Rattus norvegicus Clcn6 (Chloride channel protein)

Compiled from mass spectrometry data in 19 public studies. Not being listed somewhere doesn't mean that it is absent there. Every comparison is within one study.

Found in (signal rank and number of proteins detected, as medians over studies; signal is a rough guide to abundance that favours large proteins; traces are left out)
- oligodendrocyte precursor cells — #880 of 3400 (1 study)
- frontal cortex — #2100 of 6700 (1 study)
- neurointermediate lobe of pituitary — #2600 of 7400 (2 studies, 2300 to 2900)
- hippocampus — #2800 of 8000 (3 studies, 2500 to 4700)
- cortical neurons — #2200 of 4700 (1 study)
- spinal cord — #2800 of 6700 (2 studies, 1500 to 4100)
- brain — #2700 of 6100 (2 studies, 1700 to 3600)
- medial amygdala — #2500 of 4500 (1 study)
- cerebellar white matter — #2600 of 4900 (1 study)
- NR8383 cells — #3500 of 6000 (1 study)
- cerebellum molecular layer — #3300 of 5100 (1 study)
- cultured neuronal cells — #3900 of 6300 (1 study)
- primitive heart tube — #4600 of 7100 (1 study)

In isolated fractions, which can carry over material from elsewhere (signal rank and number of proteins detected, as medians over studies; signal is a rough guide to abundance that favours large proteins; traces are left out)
- L6 myoblasts, membranes — #850 of 6200 (1 study)
- frontal cortex, synaptosomes — #1400 of 6700 (1 study)

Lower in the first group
- 7-day myotubes vs undifferentiated myoblasts [membrane-enriched fraction of rat L6 myoblast cell line differentiated into myotubes]: 1.8x (n=3)

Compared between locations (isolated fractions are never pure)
- synaptic vesicle fraction vs synaptosome fraction [Rattus norvegicus brain]: 4.9x higher (n=3)